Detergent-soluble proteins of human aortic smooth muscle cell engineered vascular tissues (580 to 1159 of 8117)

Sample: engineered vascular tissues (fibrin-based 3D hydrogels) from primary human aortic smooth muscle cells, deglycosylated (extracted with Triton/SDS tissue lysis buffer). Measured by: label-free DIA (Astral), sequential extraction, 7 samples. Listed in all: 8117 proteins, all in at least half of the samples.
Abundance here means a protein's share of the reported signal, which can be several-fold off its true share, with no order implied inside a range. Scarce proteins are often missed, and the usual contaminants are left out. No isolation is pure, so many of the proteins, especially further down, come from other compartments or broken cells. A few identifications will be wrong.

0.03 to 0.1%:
gene	name
ACSL4	Long-chain-fatty-acid--CoA ligase 4
AKR1A1	Aldo-keto reductase family 1 member A1
ALDH2	Aldehyde dehydrogenase, mitochondrial
ANP32A	Acidic leucine-rich nuclear phosphoprotein 32 family member A
AP2A2	AP-2 complex subunit alpha-2
ATL3	Atlastin-3
CAND1	Cullin-associated NEDD8-dissociated protein 1
CAPG	Macrophage-capping protein
CASKIN2	Caskin-2
CAVIN3	Caveolae-associated protein 3
CD151	CD151 antigen
CD81	CD81 antigen
COLGALT1	Procollagen galactosyltransferase 1
COX7A2	Cytochrome c oxidase subunit 7A2, mitochondrial
CTSA	Lysosomal protective protein
CTSC	Dipeptidyl peptidase 1
CYBRD1	Plasma membrane ascorbate-dependent reductase CYBRD1
DARS1	Aspartate--tRNA ligase, cytoplasmic
DHX9	ATP-dependent RNA helicase A
ECM1	Extracellular matrix protein 1
EIF2S1	Eukaryotic translation initiation factor 2 subunit 1
EPHX1	Epoxide hydrolase 1
EPRS1	Bifunctional glutamate/proline--tRNA ligase
ETFB	Electron transfer flavoprotein subunit beta
ETHE1	Persulfide dioxygenase ETHE1, mitochondrial
FABP5	Fatty acid-binding protein 5
FDPS	Farnesyl pyrophosphate synthase
FGF2	Fibroblast growth factor 2
G3BP1	Ras GTPase-activating protein-binding protein 1
HLA-C	HLA class I histocompatibility antigen, C alpha chain
HTRA1	Serine protease HTRA1
IDH2	Isocitrate dehydrogenase [NADP], mitochondrial
KHSRP	Far upstream element-binding protein 2
LAMB1	Laminin subunit beta-1
LAMTOR1	Ragulator complex protein LAMTOR1
LGALS3BP	Galectin-3-binding protein
MANF	Mesencephalic astrocyte-derived neurotrophic factor
NARS1	Asparagine--tRNA ligase, cytoplasmic
NME1	Nucleoside diphosphate kinase A
NQO1	NAD(P)H dehydrogenase [quinone] 1
OXCT1	Succinyl-CoA:3-ketoacid coenzyme A transferase 1, mitochondrial
P4HA2	Prolyl 4-hydroxylase subunit alpha-2
PDHB	Pyruvate dehydrogenase E1 component subunit beta, mitochondrial
PPP2CA	Serine/threonine-protein phosphatase 2A catalytic subunit alpha isoform
PSMA3	Proteasome subunit alpha type-3
PSMB2	Proteasome subunit beta type-2
PSMC2	26S proteasome regulatory subunit 7
PSMC3	26S proteasome regulatory subunit 6A
PSMD2	26S proteasome non-ATPase regulatory subunit 2
PSMD7	26S proteasome non-ATPase regulatory subunit 7
PSME2	Proteasome activator complex subunit 2
PTGS1	Prostaglandin G/H synthase 1
PYGB	Glycogen phosphorylase, brain form
RNPEP	Aminopeptidase B
RPL35A	Large ribosomal subunit protein eL33
RPS21	Small ribosomal subunit protein eS21
RUVBL1	RuvB-like 1
SFXN1	Sideroflexin-1
SLC25A1	Tricarboxylate transport protein, mitochondrial
SLC25A6	ADP/ATP translocase 3
SSB	Lupus La protein
SSR2	Translocon-associated protein subunit beta
STMN1	Stathmin
TAF15	TATA-binding protein-associated factor 2N
TXNDC12	Thioredoxin domain-containing protein 12
UFM1	Ubiquitin-fold modifier 1
UQCRC1	Cytochrome b-c1 complex subunit 1, mitochondrial
VAPA	Vesicle-associated membrane protein-associated protein A
VARS1	Valine--tRNA ligase

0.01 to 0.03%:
gene	protein
AARS1	Alanine--tRNA ligase, cytoplasmic
ABCB9	ABC-type oligopeptide transporter ABCB9
ABHD14B	Putative protein-lysine deacylase ABHD14B
ACAT2	Acetyl-CoA acetyltransferase, cytosolic
ACOT9	Acyl-coenzyme A thioesterase 9, mitochondrial
ACP1	Low molecular weight phosphotyrosine protein phosphatase
ACP2	Lysosomal acid phosphatase
ACSL3	Fatty acid CoA ligase Acsl3
ACTA2	Actin, aortic smooth muscle
ACTR1A	Alpha-centractin
ADAM9	Disintegrin and metalloproteinase domain-containing protein 9
ADD1	Alpha-adducin
ADD3	Gamma-adducin
ADSS2	Adenylosuccinate synthetase isozyme 2
AEBP1	Adipocyte enhancer-binding protein 1
AGA	N(4)-(beta-N-acetylglucosaminyl)-L-asparaginase
AHSA1	Activator of 90 kDa heat shock protein ATPase homolog 1
AIFM1	Apoptosis-inducing factor 1, mitochondrial
AIMP2	Aminoacyl tRNA synthase complex-interacting multifunctional protein 2
AKAP12	A-kinase anchor protein 12
AKR1C3	Aldo-keto reductase family 1 member C3
AKR7A2	Aflatoxin B1 aldehyde reductase member 2
ALCAM	CD166 antigen
ALDH18A1	Delta-1-pyrroline-5-carboxylate synthase
ALDH1L2	Mitochondrial 10-formyltetrahydrofolate dehydrogenase
ALDH7A1	Alpha-aminoadipic semialdehyde dehydrogenase
ALYREF	THO complex subunit 4
ANTXR1	Anthrax toxin receptor 1
ANXA11	Annexin A11
AP1B1	AP-1 complex subunit beta-1
AP2M1	AP-2 complex subunit mu
AP2S1	AP-2 complex subunit sigma
AP3B1	AP-3 complex subunit beta-1
APEH	Acylamino-acid-releasing enzyme
APEX1	DNA repair nuclease/redox regulator APEX1
ARF6	ADP-ribosylation factor 6
ARL3	ADP-ribosylation factor-like protein 3
ARPC5L	Actin-related protein 2/3 complex subunit 5-like protein
ATAD3A	ATPase family AAA domain-containing protein 3A
ATOX1	Copper transport protein ATOX1
ATP1B3	Sodium/potassium-transporting ATPase subunit beta-3
ATP2B4	Plasma membrane calcium-transporting ATPase 4
ATP5F1D	ATP synthase F(1) complex subunit delta, mitochondrial
ATP5ME	ATP synthase F(0) complex subunit e, mitochondrial
ATP6V0A1	V-type proton ATPase 116 kDa subunit a 1
ATP6V1E1	V-type proton ATPase subunit E 1
ATP6V1G1	V-type proton ATPase subunit G 1
ATP6V1H	V-type proton ATPase subunit H
BAX	Apoptosis regulator BAX
BCAT1	Branched-chain-amino-acid aminotransferase, cytosolic
BCLAF1	Bcl-2-associated transcription factor 1
BLVRA	Biliverdin reductase A
BTF3L4	Transcription factor BTF3 homolog 4
BUB3	Mitotic checkpoint protein BUB3
BZW1	eIF5-mimic protein 2
CACNA2D1	Voltage-dependent calcium channel subunit alpha-2/delta-1
CAPRIN1	Caprin-1
CARS1	Cysteine--tRNA ligase, cytoplasmic
CBX1	Chromobox protein homolog 1
CBX3	Chromobox protein homolog 3
CCT4	T-complex protein 1 subunit delta
CD55	Complement decay-accelerating factor
CD68	Macrosialin
CD9	CD9 antigen
CFL2	Cofilin-2
CHCHD2	Coiled-coil-helix-coiled-coil-helix domain-containing protein 2
CHCHD3	MICOS complex subunit MIC19
CHMP4B	Charged multivesicular body protein 4b
CLU	Clusterin
CMPK1	UMP-CMP kinase
CNDP2	Cytosolic non-specific dipeptidase
CNN2	Calponin-2
CNP	2',3'-cyclic-nucleotide 3'-phosphodiesterase
CNPY2	Protein canopy homolog 2
COL11A1	Collagen alpha-1(XI) chain
COL18A1	Collagen alpha-1(XVIII) chain
COMT	Catechol O-methyltransferase
COPS2	COP9 signalosome complex subunit 2
COPS4	COP9 signalosome complex subunit 4
CORO1B	Coronin-1B
COTL1	Coactosin-like protein
COX5A	Cytochrome c oxidase subunit 5A, mitochondrial
COX6B1	Cytochrome c oxidase subunit 6B1
CPNE1	Copine-1
CPNE3	Copine-3
CPOX	Oxygen-dependent coproporphyrinogen-III oxidase, mitochondrial
CPQ	Carboxypeptidase Q
CRIP2	Cysteine-rich protein 2
CRKL	Crk-like protein
CRTAP	Cartilage-associated protein
CRYAB	Alpha-crystallin B chain
CRYZ	Quinone oxidoreductase
CSE1L	Exportin-2
CSRP1	Cysteine and glycine-rich protein 1
CTSK	Cathepsin K
CTSL	Procathepsin L
CYB5B	Cytochrome b5 type B
CYB5R1	NADH-cytochrome b5 reductase 1
DBN1	Drebrin
DBNL	Drebrin-like protein
DCN	Decorin
DCTN1	Dynactin subunit 1
DCTN2	Dynactin subunit 2
DCTN3	Dynactin subunit 3
DDB1	DNA damage-binding protein 1
DDX5	Probable ATP-dependent RNA helicase DDX5
DDX6	Probable ATP-dependent RNA helicase DDX6
DEK	Protein DEK
DLAT	Dihydrolipoyllysine-residue acetyltransferase component of pyruvate dehydrogenase complex, mitochondrial
DLD	Dihydrolipoyl dehydrogenase, mitochondrial
DNAJC10	DnaJ homolog subfamily C member 10
DNM1L	Dynamin-1-like protein
DNM2	Dynamin-2
DPP7	Dipeptidyl peptidase 2
ECE1	Endothelin-converting enzyme 1
ECH1	Delta(3,5)-Delta(2,4)-dienoyl-CoA isomerase, mitochondrial
ECI1	Enoyl-CoA delta isomerase 1, mitochondrial
EEA1	Early endosome antigen 1
EEF1A2	Elongation factor 1-alpha 2
EFEMP1	EGF-containing fibulin-like extracellular matrix protein 1
EFTUD2	116 kDa U5 small nuclear ribonucleoprotein component
EHD1	EH domain-containing protein 1
EIF2S2	Eukaryotic translation initiation factor 2 subunit 2
EIF2S3	Eukaryotic translation initiation factor 2 subunit 3
EIF3A	Eukaryotic translation initiation factor 3 subunit A
EIF3B	Eukaryotic translation initiation factor 3 subunit B
EIF3C	Eukaryotic translation initiation factor 3 subunit C
EIF3D	Eukaryotic translation initiation factor 3 subunit D
EIF3E	Eukaryotic translation initiation factor 3 subunit E
EIF3F	Eukaryotic translation initiation factor 3 subunit F
EIF3I	Eukaryotic translation initiation factor 3 subunit I
EIF3K	Eukaryotic translation initiation factor 3 subunit K
EIF3L	Eukaryotic translation initiation factor 3 subunit L
EIF4A3	Eukaryotic initiation factor 4A-III
EIF4B	Eukaryotic translation initiation factor 4B
EIF4E	Eukaryotic translation initiation factor 4E
EIF4G1	Eukaryotic translation initiation factor 4 gamma 1
EIF4H	Eukaryotic translation initiation factor 4H
EIF5	Eukaryotic translation initiation factor 5
EIF6	Eukaryotic translation initiation factor 6
ELAVL1	ELAV-like protein 1
ELOC	Elongin-C
EMILIN1	EMILIN-1
ENAH	Protein enabled homolog
ENG	Endoglin
ENO2	Gamma-enolase
EPB41L2	Band 4.1-like protein 2
ERAP1	Endoplasmic reticulum aminopeptidase 1
ERLIN1	Erlin-1
ERLIN2	Erlin-2
ESYT1	Extended synaptotagmin-1
EWSR1	RNA-binding protein EWS
EZR	Ezrin
F13A1	Coagulation factor XIII A chain
FAF2	FAS-associated factor 2
FAM114A1	Protein NOXP20
FAM3C	Protein FAM3C
FARSA	Phenylalanine--tRNA ligase alpha subunit
FARSB	Phenylalanine--tRNA ligase beta subunit
FBLN1	Fibulin-1
FBN1	Fibrillin-1
FDXR	NADPH:adrenodoxin oxidoreductase, mitochondrial
FERMT2	Fermitin family homolog 2
FKBP4	Peptidyl-prolyl cis-trans isomerase FKBP4
FKBP7	Peptidyl-prolyl cis-trans isomerase FKBP7
FLOT1	Flotillin-1
FUBP3	Far upstream element-binding protein 3
GALNT1	Polypeptide N-acetylgalactosaminyltransferase 1
GART	Trifunctional purine biosynthetic protein adenosine-3
GCN1	Stalled ribosome sensor GCN1
GDI1	Rab GDP dissociation inhibitor alpha
GET3	ATPase GET3
GFPT1	Glutamine--fructose-6-phosphate aminotransferase [isomerizing] 1
GGH	Gamma-glutamyl hydrolase
GLMP	Glycosylated lysosomal membrane protein
GLOD4	Glyoxalase domain-containing protein 4
GLRX3	Glutaredoxin-3
GLS	Glutaminase kidney isoform, mitochondrial
GMFB	Glia maturation factor beta
GMPS	GMP synthase [glutamine-hydrolyzing]
GNA11	Guanine nucleotide-binding protein subunit alpha-11
GNAS	Guanine nucleotide-binding protein G(s) subunit alpha isoforms XLas
GNB2	Guanine nucleotide-binding protein G(I)/G(S)/G(T) subunit beta-2
GNB4	Guanine nucleotide-binding protein subunit beta-4
GNG12	Guanine nucleotide-binding protein G(I)/G(S)/G(O) subunit gamma-12
GNPDA1	Glucosamine-6-phosphate deaminase 1
GOLT1B	Vesicle transport protein GOT1B
GORASP2	Golgi reassembly-stacking protein 2
GPD2	Glycerol-3-phosphate dehydrogenase, mitochondrial
GPX8	Probable glutathione peroxidase 8
GRHPR	Glyoxylate reductase/hydroxypyruvate reductase
GRPEL1	GrpE protein homolog 1, mitochondrial
GSPT1	Eukaryotic peptide chain release factor GTP-binding subunit ERF3A
GSR	Glutathione reductase, mitochondrial
GSS	Glutathione synthetase
GSTM2	Glutathione S-transferase Mu 2
GYG1	Glycogenin-1
HADH	Hydroxyacyl-coenzyme A dehydrogenase, mitochondrial
HARS1	Histidine--tRNA ligase, cytoplasmic
HDGF	Hepatoma-derived growth factor
HLA-B	HLA class I histocompatibility antigen, B alpha chain
HM13	Signal peptide peptidase
HMOX1	Heme oxygenase 1
HNRNPDL	Heterogeneous nuclear ribonucleoprotein D-like
HNRNPF	Heterogeneous nuclear ribonucleoprotein F
HNRNPH3	Heterogeneous nuclear ribonucleoprotein H3
HNRNPR	Heterogeneous nuclear ribonucleoprotein R
HNRNPUL1	Heterogeneous nuclear ribonucleoprotein U-like protein 1
HNRNPUL2	Heterogeneous nuclear ribonucleoprotein U-like protein 2
HPCAL1	Hippocalcin-like protein 1
HPRT1	Hypoxanthine-guanine phosphoribosyltransferase
HSD17B10	3-hydroxyacyl-CoA dehydrogenase type-2
HSD17B12	Very-long-chain 3-oxoacyl-CoA reductase
HSPA4L	Heat shock 70 kDa protein 4L
HSPG2	Basement membrane-specific heparan sulfate proteoglycan core protein
HSPH1	Heat shock protein 105 kDa
IARS1	Isoleucine--tRNA ligase, cytoplasmic
IARS2	Isoleucine--tRNA ligase, mitochondrial
IDH3A	Isocitrate dehydrogenase [NAD] subunit alpha, mitochondrial
IFITM3	Interferon-induced transmembrane protein 3
IGF2R	Cation-independent mannose-6-phosphate receptor
IGFBP4	Insulin-like growth factor-binding protein 4
ILF2	Interleukin enhancer-binding factor 2
IMMT	MICOS complex subunit MIC60
IMPDH2	Inosine-5'-monophosphate dehydrogenase 2
IPO5	Importin-5
ITGA3	Integrin alpha-3
ITGB5	Integrin beta-5
IVD	Isovaleryl-CoA dehydrogenase, mitochondrial
KARS1	Lysine--tRNA ligase
KHDRBS1	KH domain-containing, RNA-binding, signal transduction-associated protein 1
KLC1	Kinesin light chain 1
KTN1	Kinectin
LAMA4	Laminin subunit alpha-4
LAMC1	Laminin subunit gamma-1
LAMP2	Lysosome-associated membrane glycoprotein 2
LAMTOR2	Ragulator complex protein LAMTOR2
LAMTOR3	Ragulator complex protein LAMTOR3
LANCL1	Glutathione S-transferase LANCL1
LAP3	Cytosol aminopeptidase
LARS1	Leucine--tRNA ligase, cytoplasmic
LETM1	Mitochondrial proton/calcium exchanger protein
LIMA1	LIM domain and actin-binding protein 1
LIMS1	LIM and senescent cell antigen-like-containing domain protein 1
LONP1	Lon protease homolog, mitochondrial
LRBA	Lipopolysaccharide-responsive and beige-like anchor protein
LRP10	Low-density lipoprotein receptor-related protein 10
LRPPRC	Leucine-rich PPR motif-containing protein, mitochondrial
LSM3	U6 snRNA-associated Sm-like protein LSm3
LSS	Lanosterol synthase
LTBP1	Latent-transforming growth factor beta-binding protein 1
LTBP2	Latent-transforming growth factor beta-binding protein 2
LUC7L2	Putative RNA-binding protein Luc7-like 2
MAGT1	Dolichyl-diphosphooligosaccharide--protein glycosyltransferase subunit MAGT1
MAN2B1	Lysosomal alpha-mannosidase
MAP1A	Microtubule-associated protein 1A
MAPK1	Mitogen-activated protein kinase 1
MAPRE1	Microtubule-associated protein RP/EB family member 1
MAT2A	S-adenosylmethionine synthase isoform type-2
MATR3	Matrin-3
MBOAT7	Membrane-bound acylglycerophosphatidylinositol O-acyltransferase MBOAT7
ME1	NADP-dependent malic enzyme
MESD	LRP chaperone MESD
MGST1	Microsomal glutathione S-transferase 1
MGST3	Glutathione S-transferase 3, mitochondrial
MLEC	Malectin
MME	Neprilysin
MMP1	Interstitial collagenase
MMP2	72 kDa type IV collagenase
MOGS	Mannosyl-oligosaccharide glucosidase
MRPL12	Large ribosomal subunit protein bL12m
MTCH2	Mitochondrial carrier homolog 2
MTDH	Protein LYRIC
MTHFD1	C-1-tetrahydrofolate synthase, cytoplasmic
MYADM	Myeloid-associated differentiation marker
MYL9	Myosin regulatory light polypeptide 9
NAGA	Alpha-N-acetylgalactosaminidase
NAGK	N-acetyl-D-glucosamine kinase
NAGLU	Alpha-N-acetylglucosaminidase
NANS	N-acetylneuraminate-9-phosphate synthase
NAP1L4	Nucleosome assembly protein 1-like 4
NAPA	Alpha-soluble NSF attachment protein
NCLN	BOS complex subunit NCLN
NCSTN	Nicastrin
NDRG1	Protein NDRG1
NDUFA9	NADH dehydrogenase [ubiquinone] 1 alpha subcomplex subunit 9, mitochondrial
NDUFAB1	Acyl carrier protein, mitochondrial
NDUFB10	NADH dehydrogenase [ubiquinone] 1 beta subcomplex subunit 10
NDUFB4	NADH dehydrogenase [ubiquinone] 1 beta subcomplex subunit 4
NDUFS1	NADH-ubiquinone oxidoreductase 75 kDa subunit, mitochondrial
NDUFS2	NADH dehydrogenase [ubiquinone] iron-sulfur protein 2, mitochondrial
NDUFS3	NADH dehydrogenase [ubiquinone] iron-sulfur protein 3, mitochondrial
NDUFS7	NADH dehydrogenase [ubiquinone] iron-sulfur protein 7, mitochondrial
NDUFS8	NADH dehydrogenase [ubiquinone] iron-sulfur protein 8, mitochondrial
NDUFV1	NADH dehydrogenase [ubiquinone] flavoprotein 1, mitochondrial
NDUFV2	NADH dehydrogenase [ubiquinone] flavoprotein 2, mitochondrial
NID2	Nidogen-2
NIPSNAP3A	Protein NipSnap homolog 3A
NIT2	Omega-amidase NIT2
NNT	NAD(P) transhydrogenase, mitochondrial
NOMO2	BOS complex subunit NOMO2
NPTN	Neuroplastin
NRAS	GTPase NRas
NSDHL	Sterol-4-alpha-carboxylate 3-dehydrogenase, decarboxylating
NSF	Vesicle-fusing ATPase
NSFL1C	NSFL1 cofactor p47
NUCKS1	Nuclear ubiquitous casein and cyclin-dependent kinase substrate 1
NUDC	Nuclear migration protein nudC
OAT	Ornithine aminotransferase, mitochondrial
OCIAD1	OCIA domain-containing protein 1
OGDH	2-oxoglutarate dehydrogenase complex component E1
OSTC	Oligosaccharyltransferase complex subunit OSTC
OSTF1	Osteoclast-stimulating factor 1
OTUB1	Ubiquitin thioesterase OTUB1
P3H3	Prolyl 3-hydroxylase 3
PAFAH1B1	Platelet-activating factor acetylhydrolase IB subunit beta
PAICS	Bifunctional phosphoribosylaminoimidazole carboxylase/phosphoribosylaminoimidazole succinocarboxamide synthetase
PAK2	Serine/threonine-protein kinase PAK 2
PALLD	Palladin
PALM2AKAP2	PALM2-AKAP2 fusion protein
PAPPA	Pappalysin-1
PAPSS1	Bifunctional 3'-phosphoadenosine 5'-phosphosulfate synthase 1
PAPSS2	Bifunctional 3'-phosphoadenosine 5'-phosphosulfate synthase 2
PCMT1	Protein-L-isoaspartate(D-aspartate) O-methyltransferase
PCNA	Proliferating cell nuclear antigen
PCOLCE	Procollagen C-endopeptidase enhancer 1
PDAP1	28 kDa heat- and acid-stable phosphoprotein
PDCD5	Programmed cell death protein 5
PDCD6	Programmed cell death protein 6
PDIA5	Protein disulfide-isomerase A5
PDXK	Pyridoxal kinase
PFKL	ATP-dependent 6-phosphofructokinase, liver type
PGM1	Phosphoglucomutase-1
PGM2	Phosphopentomutase
PGM3	Phosphoacetylglucosamine mutase
PI4K2A	Phosphatidylinositol 4-kinase type 2-alpha
PITRM1	Presequence protease, mitochondrial
PLA2G15	Lysosomal phospholipase A and acyltransferase
PLA2G4A	Cytosolic phospholipase A2
PLD3	5'-3' exonuclease PLD3
PNP	Purine nucleoside phosphorylase
POFUT1	GDP-fucose protein O-fucosyltransferase 1
POGLUT3	Protein O-glucosyltransferase 3
PPA1	Inorganic pyrophosphatase
PPA2	Inorganic pyrophosphatase 2, mitochondrial
PPP1CA	Serine/threonine-protein phosphatase PP1-alpha catalytic subunit
PPP1CB	Serine/threonine-protein phosphatase PP1-beta catalytic subunit
PPP1R14B	Protein phosphatase 1 regulatory subunit 14B
PPP1R18	Phostensin
PPP1R7	Protein phosphatase 1 regulatory subunit 7
PPP3CA	Protein phosphatase 3 catalytic subunit alpha
PRKAR1A	cAMP-dependent protein kinase type I-alpha regulatory subunit
PRKAR2A	cAMP-dependent protein kinase type II-alpha regulatory subunit
PRPF19	Pre-mRNA-processing factor 19
PRRC1	Protein PRRC1
PSMB3	Proteasome subunit beta type-3
PSMB6	Proteasome subunit beta type-6
PSMB7	Proteasome subunit beta type-7
PSMC4	26S proteasome regulatory subunit 6B
PSMD1	26S proteasome non-ATPase regulatory subunit 1
PSMD11	26S proteasome non-ATPase regulatory subunit 11
PSMD12	26S proteasome non-ATPase regulatory subunit 12
PSMD13	26S proteasome non-ATPase regulatory subunit 13
PSMD14	26S proteasome non-ATPase regulatory subunit 14
PSMD3	26S proteasome non-ATPase regulatory subunit 3
PSMD4	26S proteasome non-ATPase regulatory subunit 4
PSMD5	26S proteasome non-ATPase regulatory subunit 5
PSMD8	26S proteasome non-ATPase regulatory subunit 8
PTGFRN	Prostaglandin F2 receptor negative regulator
PTGR1	Prostaglandin reductase 1
PTTG1IP	Pituitary tumor-transforming gene 1 protein-interacting protein
PVR	Poliovirus receptor
PXDN	Peroxidasin homolog
QARS1	Glutamine--tRNA ligase
RAB13	Ras-related protein Rab-13
RAB18	Ras-related protein Rab-18
RAB1A	Ras-related protein Rab-1A
RAB27B	Ras-related protein Rab-27B
RAB2A	Ras-related protein Rab-2A
RAB5C	Ras-related protein Rab-5C
RAB6D	Ras-related protein Rab-6D
RALY	RNA-binding protein Raly
RANBP1	Ran-specific GTPase-activating protein
RAP2B	Ras-related protein Rap-2b
RBBP4	Histone-binding protein RBBP4
RBMX	RNA-binding motif protein, X chromosome
RCN1	Reticulocalbin-1
RDH11	Retinol dehydrogenase 11
RECQL	ATP-dependent DNA helicase Q1
REEP5	Receptor expression-enhancing protein 5
REXO2	Oligoribonuclease, mitochondrial
RIC1	Guanine nucleotide exchange factor subunit RIC1
RO60	RNA-binding protein RO60
RPL21	Large ribosomal subunit protein eL21
RPL29	Large ribosomal subunit protein eL29
RPL31	Large ribosomal subunit protein eL31
RPL36A	Large ribosomal subunit protein eL42
RPL37A	Large ribosomal subunit protein eL43
RPL38	Large ribosomal subunit protein eL38
RPS24	Small ribosomal subunit protein eS24
RPS26	Small ribosomal subunit protein eS26
RRAS	Ras-related protein R-Ras
RSU1	Ras suppressor protein 1
RTRAF	RNA transcription, translation and transport factor protein
RUVBL2	RuvB-like 2
S100A4	Protein S100-A4
S100A6	Protein S100-A6
SAMM50	Sorting and assembly machinery component 50 homolog
SARNP	SAP domain-containing ribonucleoprotein
SBDS	Ribosome maturation protein SBDS
SDCBP	Syntenin-1
SDHA	Succinate dehydrogenase [ubiquinone] flavoprotein subunit, mitochondrial
SDHB	Succinate dehydrogenase [ubiquinone] iron-sulfur subunit, mitochondrial
SEC11A	Signal peptidase complex catalytic subunit SEC11A
SEC13	Protein SEC13 homolog
SEC23IP	SEC23-interacting protein
SEC24C	Protein transport protein Sec24C
SEC24D	Protein transport protein Sec24D
SEC61A1	Protein transport protein Sec61 subunit alpha isoform 1
SEC61B	Protein transport protein Sec61 subunit beta
SEC62	Translocation protein SEC62
SELENBP1	Methanethiol oxidase
SERBP1	SERPINE1 mRNA-binding protein 1
SERPINB1	Leukocyte elastase inhibitor
SF3B2	Splicing factor 3B subunit 2
SF3B3	Splicing factor 3B subunit 3
SFXN3	Sideroflexin-3
SGSH	N-sulphoglucosamine sulphohydrolase
SH3GL1	Endophilin-A2
SKP1	S-phase kinase-associated protein 1
SLC12A4	Solute carrier family 12 member 4
SLC25A12	Electrogenic aspartate/glutamate antiporter SLC25A12, mitochondrial
SLC3A2	Amino acid transporter heavy chain SLC3A2
SMPD1	Sphingomyelin phosphodiesterase
SNRPD1	Small nuclear ribonucleoprotein Sm D1
SNRPE	Small nuclear ribonucleoprotein E
SNX1	Sorting nexin-1
SNX12	Sorting nexin-12
SNX9	Sorting nexin-9
SPARC	SPARC
SPCS2	Signal peptidase complex subunit 2
SPPL2A	Signal peptide peptidase-like 2A
SRPRB	Signal recognition particle receptor subunit beta
SRSF2	Serine/arginine-rich splicing factor 2
SRSF7	Serine/arginine-rich splicing factor 7
SSR1	Translocon-associated protein subunit alpha
STAT1	Signal transducer and activator of transcription 1-alpha/beta
STOM	Stomatin
STOML2	Stomatin-like protein 2, mitochondrial
STRAP	Serine-threonine kinase receptor-associated protein
STT3A	Dolichyl-diphosphooligosaccharide--protein glycosyltransferase subunit STT3A
STT3B	Dolichyl-diphosphooligosaccharide--protein glycosyltransferase subunit STT3B
STX7	Syntaxin-7
SUB1	Activated RNA polymerase II transcriptional coactivator p15
SUCLA2	Succinate--CoA ligase [ADP-forming] subunit beta, mitochondrial
SUCLG2	Succinate--CoA ligase [GDP-forming] subunit beta, mitochondrial
SUMF2	Inactive C-alpha-formylglycine-generating enzyme 2
SYPL1	Synaptophysin-like protein 1
TBCB	Tubulin-folding cofactor B
TFPI2	Tissue factor pathway inhibitor 2
TFRC	Transferrin receptor protein 1
THBS2	Thrombospondin-2
THRAP3	Thyroid hormone receptor-associated protein 3
THY1	Thy-1 membrane glycoprotein
TIAL1	Nucleolysin TIAR
TIMM13	Mitochondrial import inner membrane translocase subunit Tim13
TM9SF2	Transmembrane 9 superfamily member 2
TM9SF3	Transmembrane 9 superfamily member 3
TMED2	Transmembrane emp24 domain-containing protein 2
TMED4	Transmembrane emp24 domain-containing protein 4
TMED5	Transmembrane emp24 domain-containing protein 5
TMED7	Transmembrane emp24 domain-containing protein 7
TMEM106B	Transmembrane protein 106B
TMEM109	Voltage-gated monoatomic cation channel TMEM109
TMEM43	Transmembrane protein 43
TMX1	Thioredoxin-related transmembrane protein 1
TNC	Tenascin
TNIP2	TNFAIP3-interacting protein 2
TNKS1BP1	182 kDa tankyrase-1-binding protein
TNPO1	Transportin-1
TOM1	Target of Myb1 membrane trafficking protein
TOMM70	Mitochondrial import receptor subunit TOM70
TPD52L2	Tumor protein D54
TPM3	Tropomyosin alpha-3 chain
TPR	Nucleoprotein TPR
TRIM25	E3 ubiquitin/ISG15 ligase TRIM25
TRIM28	Transcription intermediary factor 1-beta
TST	Thiosulfate sulfurtransferase
TTYH3	Protein tweety homolog 3
TWF2	Twinfilin-2
TXNDC17	Thioredoxin domain-containing protein 17
TXNL1	Thioredoxin-like protein 1
U2AF2	Splicing factor U2AF 65 kDa subunit
UBE2D3	Ubiquitin-conjugating enzyme E2 D3
UBE2I	SUMO-conjugating enzyme UBC9
UBE2M	NEDD8-conjugating enzyme Ubc12
UBE2N	Ubiquitin-conjugating enzyme E2 N
UFL1	E3 UFM1-protein ligase 1
UPF1	Regulator of nonsense transcripts 1
UQCRC2	Cytochrome b-c1 complex subunit 2, mitochondrial
USO1	General vesicular transport factor p115
USP14	Ubiquitin carboxyl-terminal hydrolase 14
USP5	Ubiquitin carboxyl-terminal hydrolase 5
VAMP2	Vesicle-associated membrane protein 2
VASP	Vasodilator-stimulated phosphoprotein
VBP1	Prefoldin subunit 3
VPS29	Vacuolar protein sorting-associated protein 29
XPNPEP1	Xaa-Pro aminopeptidase 1
XPO1	Exportin-1
YARS1	Tyrosine--tRNA ligase, cytoplasmic
YWHAH	14-3-3 protein eta